== RLTPR (CARMIL2) interaction partners in resting mouse CD4+ T cells by Strep-Tactin affinity purification ==

RLTPR, also called CARMIL2, is a scaffold protein in T cells that is needed for signalling by the costimulatory receptor CD28 and binds actin-capping protein. Here a One-Strep-tag was added to the end of the endogenous protein in mice, and RLTPR complexes were purified on Strep-Tactin beads from short-term expanded CD4+ T cells that were not stimulated. Pull-downs from wild-type CD4+ T cells lacking the tag serve as the background control.

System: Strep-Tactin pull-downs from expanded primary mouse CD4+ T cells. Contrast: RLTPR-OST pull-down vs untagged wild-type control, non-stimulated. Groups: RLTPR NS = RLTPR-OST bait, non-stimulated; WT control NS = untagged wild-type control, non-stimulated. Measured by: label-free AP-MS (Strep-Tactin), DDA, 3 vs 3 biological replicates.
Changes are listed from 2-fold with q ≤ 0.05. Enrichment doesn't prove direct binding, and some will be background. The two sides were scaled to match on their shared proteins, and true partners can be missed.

Of 749 proteins tested, 3 were enriched.

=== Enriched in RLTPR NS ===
* Carmil2 – Capping protein, Arp2/3 and myosin-I linker protein 2	2700-fold
* Card11 – Caspase recruitment domain-containing protein 11	52-fold
* Capza2 – F-actin-capping protein subunit alpha-2	25-fold

Besides the bait, CARD11 (CARMA1) and the capping protein alpha-2 subunit co-purify, in line with RLTPR's known roles in linking CD28 to CARMA1 and in binding capping protein. The very large fold for RLTPR itself reflects its near absence from the untagged control.